PDIA6, Protein disulfide-isomerase A6, Bos taurus

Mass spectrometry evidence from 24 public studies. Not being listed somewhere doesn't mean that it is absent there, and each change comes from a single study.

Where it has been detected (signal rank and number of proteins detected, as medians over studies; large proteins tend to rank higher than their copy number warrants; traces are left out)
cumulus cells; #14 of 2100 (1 study)
testis; #78 of 4400 (1 study)
embryo; #54 of 1700 (1 study)
granulosa cells; #86 of 4100 (1 study)
8-12 cell embryo; #61 of 1600 (1 study)
4-6 cell embryo; #62 of 1600 (1 study)
corpus luteum; #68 of 1700 (1 study)
blastocyst; #130 of 2200 (2 studies, 80 to 180)
submandibular gland; #170 of 3100 (1 study)
anterior pituitary; #210 of 3800 (1 study)
oocytes; #100 of 700 (2 studies, 85 to 120)
endometrial epithelial cells; #200 of 1700 (1 study)
arcuate nucleus; #430 of 4300 (1 study)
rumen epithelium; #400 of 3000 (1 study)
MDBK cells (Bos taurus with Caprine alphaherpesvirus 1); #460 of 3100 (1 study)
MDBK cells; #480 of 3100 (1 study)
kidney; #640 of 5200 (1 study)
milk somatic cells; #460 of 1500 (1 study)
myoblasts; #1100 of 4800 (1 study)
skeletal muscle; #530 of 940 (1 study)
sperm; #1500 of 2500 (1 study)

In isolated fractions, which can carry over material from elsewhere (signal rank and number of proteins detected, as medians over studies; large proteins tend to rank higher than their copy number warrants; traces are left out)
ovarian medulla, decellularized extracellular matrix; #150 of 2200 (1 study)
oviduct, decellularized extracellular matrix; #180 of 2500 (1 study)
rod outer segments, membranes; #280 of 2900 (1 study)
ovarian cortex, decellularized extracellular matrix; #230 of 1900 (1 study)
endometrium, decellularized extracellular matrix; #240 of 1900 (1 study)
articular cartilage, culture medium; #130 of 470 (1 study)
heart, mitochondria; #470 of 3500 (1 study)

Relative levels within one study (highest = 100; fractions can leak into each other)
ovarian medulla decellularized extracellular matrix 100, oviduct decellularized extracellular matrix 81, ovarian cortex decellularized extracellular matrix 62, endometrium decellularized extracellular matrix 46

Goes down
mechanical injury vs uninjured, in culture medium of knee articular cartilage explants from 1-2-week-old calves: 1.8x (n=3)

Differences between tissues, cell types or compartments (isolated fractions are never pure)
endometrium vs oviduct, in Bos taurus decellularized extracellular matrix: 1.7x lower (n=10)
ovarian cortex vs ovarian medulla, in Bos taurus decellularized extracellular matrix: 1.6x lower (n=10)